Effect of adding IBMX to gemcitabine on purine metabolites in human AsPC-1 cells

AsPC-1 pancreatic cancer cells treated for 72 hours with 50 µM gemcitabine plus 200 µM IBMX were compared with cells given gemcitabine alone. IBMX is a non-selective phosphodiesterase inhibitor, normally expected to raise cyclic nucleotide levels; here, however, cAMP was lower with IBMX added. Purine metabolites were measured with a targeted triple-quadrupole assay.

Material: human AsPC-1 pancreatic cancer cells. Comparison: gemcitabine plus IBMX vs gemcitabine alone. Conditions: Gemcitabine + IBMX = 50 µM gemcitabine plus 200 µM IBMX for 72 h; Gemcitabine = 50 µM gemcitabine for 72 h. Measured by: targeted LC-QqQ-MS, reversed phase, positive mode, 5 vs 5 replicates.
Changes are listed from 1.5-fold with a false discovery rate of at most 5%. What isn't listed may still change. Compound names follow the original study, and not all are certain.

Of 8 compounds tested, none was higher and 3 lower in “Gemcitabine + IBMX” than in “Gemcitabine”.

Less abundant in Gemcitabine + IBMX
• ATP; 1.7-fold, 5/5 agree
• IMP; 1.7-fold, 5/5 agree
• cAMP; 1.6-fold, 5/5 agree

When IBMX is added, ATP, IMP and cAMP are lower than with gemcitabine alone. The lower cAMP is unexpected for a phosphodiesterase inhibitor after three days of exposure and deserves caution.